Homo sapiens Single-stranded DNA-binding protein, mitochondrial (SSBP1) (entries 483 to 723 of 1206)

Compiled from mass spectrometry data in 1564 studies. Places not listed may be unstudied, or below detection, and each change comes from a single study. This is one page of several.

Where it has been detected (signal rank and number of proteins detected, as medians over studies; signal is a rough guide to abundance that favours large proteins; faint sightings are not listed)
podocytes	rank 600 of 2700 (2 studies, 520 to 690)
ALL-SIL cells	rank 670 of 3300 (1 study)
glioblastoma stem cells	rank 630 of 2900 (2 studies, 560 to 710)
pancreatic β-like cell spheroids	rank 570 of 2400 (1 study)
kidney tubulointerstitium	rank 970 of 6800 (1 study)
RKO cells	rank 850 of 5200 (9 studies, middle half 430 to 1100)
cytotrophoblast progenitor cells	rank 630 of 2900 (1 study)
heart left ventricle	rank 650 of 3100 (5 studies, 200 to 1700)
PEER cells	rank 680 of 3400 (1 study)
MDA-MB-435 cells	rank 530 of 2000 (1 study)
skin fibroblasts	rank 790 of 4400 (7 studies, 590 to 1100)
macrophages	rank 740 of 3900 (1 study)
DU145 cells	rank 930 of 6200 (2 studies, 700 to 1200)
cardiac endothelial cells	rank 1100 of 8400 (1 study)
interventricular septum	rank 880 of 5400 (1 study)
bone marrow mesenchymal stem cells	rank 750 of 4000 (3 studies, 560 to 920)
HFF-1 cells (Homo sapiens with Human betaherpesvirus 5)	rank 850 of 5100 (1 study)
ovarian carcinoma	rank 790 of 4400 (1 study)
UT-7 cells	rank 920 of 5900 (1 study)
trophectoderm stem cells	rank 660 of 3000 (1 study)
monocytes	rank 650 of 2900 (4 studies, 430 to 960)
SK-N-SH cells (Homo sapiens with Japanese encephalitis virus)	rank 680 of 3200 (1 study)
GP2d cells	rank 950 of 6200 (1 study)
thyroid	rank 520 of 1900 (1 study)
NCI-H838 cells	rank 680 of 3100 (1 study)
liver spheroids	rank 740 of 3700 (2 studies, 610 to 870)
HPAF-II cells	rank 630 of 2700 (3 studies, 200 to 770)
sensorimotor cortex	rank 700 of 3200 (1 study)
fibroblasts (Homo sapiens with human cytomegalovirus)	rank 1000 of 6600 (1 study)
OKF6/TERT1 cells	rank 790 of 4100 (1 study)
urinary bladder	rank 680 of 3100 (2 studies, 510 to 860)
peripheral blood leukocytes	rank 790 of 4100 (1 study)
MM6 cells	rank 950 of 5900 (1 study)
THP-1 cells (Homo sapiens with Semliki Forest virus)	rank 870 of 4900 (1 study)
Mono-Mac-6 cells	rank 960 of 6000 (1 study)
cultured adipocytes	rank 970 of 6000 (1 study)
small intestine epithelium	rank 370 of 890 (1 study)
CFPAC-1 cells	rank 580 of 2200 (2 studies, 490 to 680)
Caco-2 cells	rank 840 of 4500 (7 studies, 430 to 3700)
left atrium	rank 920 of 5300 (1 study)
duodenum	rank 460 of 1300 (2 studies, 380 to 540)
monocyte-derived macrophages	rank 830 of 4300 (9 studies, middle half 660 to 1300)
HEL92.1.7 cells	rank 970 of 5800 (1 study)
ascending colon	rank 600 of 2300 (1 study)
brown adipocytes	rank 700 of 3100 (1 study)
H1792 cells	rank 680 of 2900 (1 study)
HPNE cells	rank 900 of 4900 (1 study)
epidermis	rank 610 of 2200 (2 studies, 280 to 930)
naive pluripotent stem cells	rank 840 of 4300 (1 study)
PL45 cells	rank 640 of 2500 (1 study)
kidney	rank 710 of 3100 (8 studies, middle half 530 to 940)
SK-BR-3 cells	rank 960 of 5600 (3 studies, 500 to 2000)
right atrial appendage	rank 810 of 3900 (1 study)
MelJuSo cells	rank 910 of 5000 (2 studies, 520 to 1300)
trophoblast stem cells	rank 930 of 5200 (2 studies, 570 to 1300)
enteroids	rank 1000 of 6300 (1 study)
myotubes	rank 650 of 2500 (3 studies, 650 to 1100)
neuroblastoma cells	rank 800 of 3800 (1 study)
stratum corneum	rank 770 of 3500 (1 study)
coronary artery endothelial cells	rank 820 of 3900 (4 studies, 590 to 1300)
coronary artery	rank 390 of 880 (1 study)
middle temporal gyrus	rank 750 of 3200 (1 study)
lung tumor	rank 910 of 4700 (5 studies, 600 to 1700)
dermal fibroblasts	rank 970 of 5300 (10 studies, middle half 720 to 1200)
right ventricle myocardium	rank 680 of 2600 (1 study)
temporal cortex	rank 920 of 4800 (2 studies, 670 to 1200)
synovial fibroblasts	rank 850 of 4100 (2 studies, 780 to 920)
glioma stem cells	rank 1100 of 7000 (3 studies, 260 to 1900)
RC-K8 cells	rank 1200 of 7800 (1 study)
HFF-1 cells	rank 920 of 4700 (4 studies, 470 to 1100)
SQ20B cells	rank 760 of 3200 (1 study)
JeKo-1 cells	rank 1000 of 5500 (1 study)
A549 cells (Homo sapiens with Simian adenovirus Y25 with Severe acute respiratory syndrome coronavirus 2)	rank 1100 of 6400 (1 study)
activated CD4+ T cells	rank 790 of 3400 (1 study)
olfactory neuroepithelial cells	rank 730 of 2900 (1 study)
RPTEC/TERT1 cells	rank 780 of 3300 (2 studies, 770 to 790)
MO3.13 cells	rank 580 of 1800 (4 studies, 360 to 820)
A549-ACE2 cells (Homo sapiens with Severe acute respiratory syndrome-related coronavirus)	rank 1000 of 5700 (1 study)
LS1034 cells	rank 1200 of 7900 (1 study)
RERF-LC-KJ cells	rank 780 of 3300 (1 study)
pancreatic tumor	rank 980 of 5100 (4 studies, 880 to 1100)
osteoblasts	rank 1200 of 7100 (1 study)
colon organoids	rank 800 of 3300 (3 studies, 560 to 910)
OCI-AML5 cells	rank 1100 of 5900 (1 study)
synovial membrane	rank 1200 of 7000 (1 study)
HPB-ALL cells	rank 790 of 3200 (1 study)
HGEK-16 gingival keratinocytes (Homo sapiens with Aggregatibacter aphrophilus with Aggregatibacter actinomycetemcomitans)	rank 800 of 3300 (1 study)
retinal pigment epithelium	rank 1200 of 7100 (1 study)
breast tumor	rank 790 of 3200 (9 studies, middle half 190 to 920)
A673 cells	rank 1100 of 5900 (2 studies, 600 to 1500)
iPSC-derived neuronal cells	rank 1200 of 7600 (1 study)
SEM cells	rank 1300 of 8100 (1 study)
HepaRG cells	rank 660 of 2200 (3 studies, 120 to 720)
NALM-6 cells	rank 1300 of 8100 (1 study)
dorsolateral prefrontal cortex	rank 740 of 2800 (1 study)
iPSC-derived midbrain progenitor cells	rank 1100 of 6700 (1 study)
HBEC3-KT cells	rank 950 of 4600 (1 study)
cancer cell lines	rank 1200 of 6900 (2 studies, 310 to 2000)
breast cell lines	rank 680 of 2300 (1 study)
organotypic epidermis	rank 1200 of 6700 (1 study)
SKOV3-IP1 cells	rank 1100 of 6300 (1 study)
Hs 578T cells	rank 1100 of 5600 (2 studies, 880 to 1300)
hepatocyte spheroids	rank 810 of 3200 (3 studies, 720 to 880)
ARPE-19 cells	rank 1200 of 6600 (2 studies, 960 to 1400)
mesangial cells	rank 1200 of 6800 (1 study)
cardiac fibroblasts	rank 820 of 3200 (2 studies, 680 to 960)
CD34+ hematopoietic stem/progenitor cells	rank 1200 of 7000 (1 study)
alveoli	rank 550 of 1400 (1 study)
HPDE cells	rank 740 of 2500 (1 study)
amygdala	rank 610 of 1700 (1 study)
HFF-1 cells (Homo sapiens with Monkeypox virus)	rank 810 of 3000 (1 study)
colorectal tumor	rank 940 of 4000 (5 studies, 570 to 1100)
THP-1 cells (Homo sapiens with Mycobacterium marinum)	rank 820 of 3100 (1 study)
HK-2 cells	rank 1000 of 4600 (2 studies, 310 to 1700)
diffuse intrinsic pontine glioma cells	rank 760 of 2600 (1 study)
mesenchymal stem cells	rank 1000 of 4800 (4 studies, 250 to 2300)
143B cells	rank 1000 of 4500 (1 study)
pancreatic tumor epithelium	rank 840 of 3200 (1 study)
meningioma	rank 690 of 2100 (1 study)
SeAx cells	rank 880 of 3500 (1 study)
sonicate fluid	rank 780 of 2700 (1 study)
coronary artery smooth muscle cells	rank 900 of 3600 (2 studies, 800 to 990)
HGEK-16 gingival keratinocytes (Homo sapiens with Aggregatibacter actinomycetemcomitans)	rank 860 of 3300 (1 study)
intestinal epithelial cell monolayers	rank 1100 of 5500 (1 study)
pancreatic islets	rank 1000 of 4700 (3 studies, 360 to 1600)
kidney cortex	rank 1000 of 4600 (2 studies, 980 to 1100)
umbilical vein endothelial cells	rank 970 of 4100 (6 studies, 430 to 2100)
tumor	rank 1200 of 6200 (1 study)
HGEK-16 gingival keratinocytes (Homo sapiens with Aggregatibacter aphrophilus)	rank 870 of 3300 (1 study)
SIG-M5 cells	rank 1200 of 5800 (1 study)
C3A cells	rank 900 of 3400 (1 study)
MOLT-16 cells	rank 880 of 3400 (1 study)
air-liquid interface bronchial epithelial cultures (Homo sapiens with Rhinovirus C)	rank 670 of 1900 (1 study)
bone marrow mesenchymal progenitor cells	rank 900 of 3500 (1 study)
ileum	rank 910 of 3500 (1 study)
HFFF-TERT fibroblasts (Homo sapiens with Human betaherpesvirus 5)	rank 1300 of 7000 (2 studies, 1200 to 1300)
embryoid bodies	rank 1300 of 7200 (1 study)
fibroblasts	rank 1200 of 5700 (6 studies, 350 to 3500)
LOUCY cells	rank 930 of 3600 (1 study)
lung airway cells	rank 600 of 1500 (1 study)
NB1 cells	rank 1400 of 8300 (2 studies, 390 to 2400)
NCM460 cells	rank 570 of 1300 (1 study)
skin mast cells	rank 840 of 2900 (1 study)
skeletal muscle fibers	rank 690 of 2000 (6 studies, 270 to 1700)
1321N1 cells	rank 1600 of 11000 (1 study)
hepatocytes	rank 930 of 3500 (7 studies, 630 to 1300)
1BR3-hTERT cells	rank 1300 of 7400 (1 study)
glioblastoma tumor	rank 880 of 3100 (1 study)
esophageal epithelium	rank 780 of 2500 (1 study)
HSB-2 cells	rank 910 of 3300 (1 study)
U937 cells	rank 1200 of 5400 (6 studies, 530 to 1400)
MRC-5 cells (Homo sapiens with Simian adenovirus Y25 with Severe acute respiratory syndrome coronavirus 2)	rank 1200 of 5900 (1 study)
hTERT RPE-1 cells	rank 1300 of 7100 (3 studies, 1200 to 1900)
pancreatic neuroendocrine neoplasm	rank 1300 of 7000 (1 study)
lymph node	rank 720 of 2000 (1 study)
skull bone marrow	rank 1100 of 4300 (1 study)
midbrain organoids	rank 1100 of 4400 (2 studies, 980 to 1100)
SK-N-SH cells	rank 920 of 3300 (1 study)
pancreas	rank 1100 of 4500 (5 studies, 530 to 2000)
outer annulus fibrosus	rank 640 of 1500 (1 study)
TEX cells	rank 1400 of 6800 (1 study)
type 1 skeletal muscle fibers	rank 720 of 1900 (1 study)
UPMD2 cells	rank 930 of 3200 (1 study)
A431/CCKBR cells	rank 980 of 3500 (1 study)
VM-Cub-1 cells	rank 820 of 2400 (1 study)
KM12 cells	rank 1200 of 5500 (2 studies, 920 to 1600)
white matter	rank 850 of 2600 (5 studies, 610 to 1900)
HFE145 cells	rank 820 of 2400 (1 study)
kidney tubular epithelial cells	rank 1600 of 9200 (1 study)
meninges	rank 880 of 2800 (2 studies, 840 to 930)
cortical neurons	rank 780 of 2200 (1 study)
NLF cells	rank 1000 of 3600 (1 study)
distal colon	rank 670 of 1600 (1 study)
HGEK-16 gingival keratinocytes	rank 940 of 3100 (1 study)
HFFF-TERT fibroblasts	rank 1400 of 6900 (2 studies, 1300 to 1500)
proximal colon	rank 670 of 1600 (1 study)
retina	rank 1100 of 4100 (2 studies)
HEK293T cells (Homo sapiens with Severe acute respiratory syndrome coronavirus 2)	rank 1200 of 5200 (1 study)
metastatic pancreatic ductal adenocarcinoma tumor	rank 1400 of 7000 (1 study)
subcutaneous adipose tissue	rank 1100 of 3900 (3 studies, 700 to 1200)
testis	rank 1100 of 3900 (2 studies, 840 to 1300)
adipose tissue mast cells	rank 940 of 3000 (1 study)
craniopharyngioma	rank 1000 of 3600 (1 study)
HFFF-TERT fibroblasts (Homo sapiens with Vaccinia virus)	rank 1400 of 6900 (2 studies, 1300 to 1500)
lung microvascular endothelial cells	rank 1200 of 4600 (1 study)
SK-N-SH cells (Homo sapiens with West Nile virus)	rank 980 of 3200 (1 study)
cortical organoids	rank 1200 of 4800 (5 studies, 410 to 2100)
fibroblastic foci	rank 900 of 2700 (1 study)
thrombus	rank 840 of 2300 (1 study)
stem cell-derived cardiomyocyte aggregates	rank 1100 of 4000 (1 study)
skeletal muscle myotubes	rank 1000 of 3400 (2 studies, 640 to 1400)
BJ-5ta cells	rank 1400 of 6400 (1 study)
adipocytes	rank 1100 of 3700 (2 studies, 500 to 1600)
lymphoblastoid cells	rank 1000 of 3600 (2 studies, 720 to 1400)
lung alveoli	rank 720 of 1700 (1 study)
gingiva	rank 660 of 1400 (1 study)
HCC38 cells	rank 540 of 960 (1 study)
THP-1 macrophages (Homo sapiens with Vaccinia virus)	rank 1500 of 7200 (1 study)
KG-1 cells	rank 1400 of 6000 (1 study)
HEK293 Flp-In cells	rank 1600 of 8400 (1 study)
BT40 cells	rank 1200 of 4600 (1 study)
iPSC-derived myoblasts	rank 1300 of 5700 (1 study)
terminal ileum	rank 690 of 1500 (1 study)
HaCaT cells (Homo sapiens with Human alphaherpesvirus 1)	rank 1300 of 5800 (1 study)
liver	rank 1200 of 4700 (19 studies, middle half 840 to 1400)
HFFF-TERT fibroblasts (Homo sapiens with human cytomegalovirus)	rank 1400 of 5800 (1 study)
MKL-1 cells (Homo sapiens with Merkel cell polyomavirus)	rank 1100 of 3900 (1 study)
SNU-423 cells	rank 1400 of 6600 (1 study)
LS174T cells	rank 1200 of 4700 (2 studies, 1200 to 1300)
QBI-293 cells	rank 1500 of 7000 (1 study)
endometrial stromal cells	rank 640 of 1300 (1 study)
cartilage chondrocytes	rank 1000 of 3100 (1 study)
WaGa cells (Homo sapiens with Merkel cell polyomavirus)	rank 1200 of 4200 (1 study)
colorectal cancer organoids	rank 1200 of 4600 (4 studies, 300 to 2100)
blood neutrophils	rank 1100 of 3800 (9 studies, middle half 870 to 1600)
HLE-B3 cells	rank 1200 of 4600 (1 study)
breast lobules	rank 550 of 900 (1 study)
skeletal muscle	rank 930 of 2600 (12 studies, middle half 770 to 1200)
HSMM-C3 cells	rank 1200 of 4100 (1 study)
C-28/I2 cells	rank 1200 of 3800 (1 study)
platelets	rank 1000 of 3100 (7 studies, 580 to 1400)
colon mucosa	rank 1100 of 3700 (4 studies, 950 to 1600)
NCI-H929 cells	rank 1700 of 8500 (1 study)
bone marrow stromal cells	rank 1000 of 2800 (2 studies, 470 to 1500)
AC16 cells (Homo sapiens with Severe acute respiratory syndrome coronavirus 2)	rank 1200 of 4400 (1 study)
SNU-C5 cells (Homo sapiens with Escherichia coli)	rank 1800 of 9100 (1 study)
Patu-T cells	rank 990 of 2800 (1 study)
hTERT-BJ-5ta fibroblasts	rank 910 of 2300 (1 study)
cervical squamous cell carcinoma cells	rank 1500 of 6300 (1 study)
skin	rank 1000 of 2900 (13 studies, middle half 740 to 1100)
iPSC-derived neural cells	rank 1700 of 8300 (1 study)
Tig120 fibroblasts	rank 1100 of 3500 (1 study)
amnion	rank 880 of 2100 (1 study)
TIG-3 cells	rank 1600 of 6700 (1 study)
RT-112 cells	rank 980 of 2600 (2 studies, 580 to 1400)
upper respiratory tract swabs (Homo sapiens with Severe acute respiratory syndrome coronavirus 2)	rank 670 of 1200 (1 study)
myoblasts	rank 1000 of 2700 (2 studies, 770 to 1200)
MCF7-TR cells	rank 1100 of 3100 (1 study)
bone marrow stromal stem cells	rank 1200 of 3700 (1 study)
liver microtissues	rank 710 of 1300 (1 study)
SUIT-2.028 cells	rank 820 of 1700 (1 study)